**Chlorophyll a-b binding protein CP29.2, chloroplastic (LHCB4.2) in Arabidopsis thaliana**

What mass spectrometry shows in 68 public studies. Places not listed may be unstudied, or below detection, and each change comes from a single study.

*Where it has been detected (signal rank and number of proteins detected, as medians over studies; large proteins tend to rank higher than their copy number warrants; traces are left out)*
  shoot | rank 64 of 4100 (6 studies, 22 to 170)
  whole plant | rank 76 of 4800 (4 studies, 15 to 2100)
  leaf | rank 65 of 2500 (15 studies, middle half 31 to 90)
  rosette | rank 74 of 2700 (4 studies, 45 to 180)
  seedling (Arabidopsis thaliana with Actinacidiphila cocklensis) | rank 90 of 2400 (1 study)
  seedling (Arabidopsis thaliana with Actinacidiphila bryophytorum) | rank 110 of 2400 (1 study)
  seedling | rank 150 of 3500 (18 studies, middle half 44 to 310)
  leaf epidermis | rank 190 of 3700 (1 study)
  leaf epidermis (Arabidopsis thaliana with Fusarium graminearum) | rank 240 of 3600 (1 study)
  leaf trichomes | rank 230 of 940 (1 study)
  phyllosphere (Methylobacterium extorquens with Arabidopsis thaliana) | rank 680 of 2200 (1 study)
  dry seed | rank 1100 of 2800 (1 study)
  root | rank 2000 of 6600 (3 studies, 280 to 3000)
  seed | rank 4900 of 7800 (1 study)

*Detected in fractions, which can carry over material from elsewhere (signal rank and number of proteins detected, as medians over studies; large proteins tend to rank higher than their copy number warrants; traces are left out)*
  leaf, thylakoid BN-PAGE band 2 | rank 3 of 440 (1 study)
  leaf, thylakoid BN-PAGE band 1 | rank 7 of 460 (1 study)
  shoot, thylakoids | rank 17 of 2600 (1 study)
  leaf, thylakoid membranes | rank 18 of 1100 (3 studies, 18 to 24)
  leaf, thylakoid BN-PAGE band 3 | rank 19 of 380 (1 study)
  thylakoid, grana | rank 18 of 240 (1 study)
  chloroplasts | rank 62 of 2000 (2 studies, 43 to 82)
  leaf, cell wall | rank 73 of 2300 (1 study)
  leaf nuclei, nuclear extract | rank 80 of 1600 (1 study)
  leaf, lipid droplets | rank 30 of 140 (1 study)
  inflorescence, nuclei-enriched extract | rank 160 of 3200 (1 study)
  thylakoid, stroma lamellae | rank 94 of 410 (1 study)
  root, plasma membrane | rank 330 of 4800 (1 study)
  leaf, chloroplasts | rank 210 of 1400 (1 study)
  hypocotyl, membranes | rank 180 of 910 (1 study)
  leaf, membranes | rank 310 of 2000 (2 studies, 210 to 410)

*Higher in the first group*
  YFP-AFP2 overexpression vs dwa1 dwa2 double mutant, both in dwa1 dwa2 background, in dry seeds of Arabidopsis thaliana: 31x (n=3)
  12 h white light vs 0 h (etiolated), in whole seedlings of Arabidopsis thaliana Col-0 grown 3 days in the dark: 2.3x (n=3)
  24 h white light vs 0 h (etiolated), in whole seedlings of Arabidopsis thaliana Col-0 grown 3 days in the dark: 7.8x (n=3)
  48 h white light vs 0 h (etiolated), in whole seedlings of Arabidopsis thaliana Col-0 grown 3 days in the dark: 21x (n=3)
  72 h white light vs 0 h (etiolated), in whole seedlings of Arabidopsis thaliana Col-0 grown 3 days in the dark: 32x (n=3)
  96 h white light vs 0 h (etiolated), in whole seedlings of Arabidopsis thaliana Col-0 grown 3 days in the dark: 38x (n=3)

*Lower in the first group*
  iron deficiency vs control, in rosette leaves of hydroponically grown Arabidopsis thaliana Col-0 plants: 1.7x (n=4)
  simultaneous copper and iron deficiency vs control, in rosette leaves of hydroponically grown Arabidopsis thaliana Col-0 plants: 1.9x (n=4)
  gnat7 knockout vs wild type, in rosette leaves of 7-week-old Arabidopsis thaliana Col-0 plants grown in short days: 1.6x (n=4)
  gun1-101 clpc1 double mutant (20 days) vs wild type (11 days), in seedlings of Arabidopsis thaliana Col-0: 4.2x (n=3)
  bpg2-2 mutant vs wild type, in 3-day-old Arabidopsis thaliana seedlings: 1.6x (n=3)
  bpg2 mutant with heterozygous uS10c deletion vs wild type, in 3-day-old Arabidopsis thaliana seedlings: 4.7x (n=3)
  150 mM NaCl for 2 days vs untreated, in Col-0, in seedlings of Arabidopsis thaliana Col-0: 2.5x (n=3)
  rof1 rof2 double mutant vs wild type, both at 22 °C, in rof1 rof2 double mutant Arabidopsis thaliana seedlings vs wild-type Arabidopsis thaliana seedlings: 1.8x (n=3)
  lincomycin vs untreated, in Col-0, in 6-day-old Arabidopsis thaliana Col-0 seedlings: 450x (n=3)
  lincomycin vs untreated, in gun1-102 mutant, in 6-day-old Arabidopsis thaliana gun1-102 mutant seedlings: 330x (n=3)
  var1-1 mutant vs wild type, under cold stress at 12 °C, in whole Arabidopsis thaliana plants: 220x (n=3)
  proUBQ10::sfGFP-MfnG (OMY-producing) vs wild type, in shoots of 14-day-old Arabidopsis thaliana seedlings grown on MS Gelzan plates: 2.1x (n=3)
  carbon starvation vs control with carbon, in Arabidopsis thaliana Col-0 plants: 1.8x (n=4)
  nitrogen starvation vs control with nitrogen, in Arabidopsis thaliana Col-0 plants: 3x (n=4)
  carbon starvation vs control with carbon, in atg5 knockout, in Arabidopsis thaliana plants: 4.9x (n=4)
  nitrogen starvation vs control with nitrogen, in atg5 knockout, in Arabidopsis thaliana plants: 2x (n=4); this study has 4 more such comparisons

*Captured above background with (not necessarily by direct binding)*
  AtMC3-GFP pull-down vs wild-type (no GFP) pull-down, both well-watered, in anti-GFP pull-downs from 3-week-old Arabidopsis thaliana plants: 2.3x (n=4)